**Probable cytochrome P450 28d2 (Cyp28d2), Drosophila melanogaster [Q9VMT6]**

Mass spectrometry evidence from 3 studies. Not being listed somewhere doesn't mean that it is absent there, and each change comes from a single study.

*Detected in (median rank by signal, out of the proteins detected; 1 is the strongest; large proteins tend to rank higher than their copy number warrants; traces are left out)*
* midgut — no. 1500 of 2400 (1 study)
* larva — no. 2500 of 5000 (1 study)

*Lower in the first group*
* heterozygous atg2 mutation vs mtDNA mutator alone — whole third instar Drosophila melanogaster larvae — quantified only in mutator (n=4)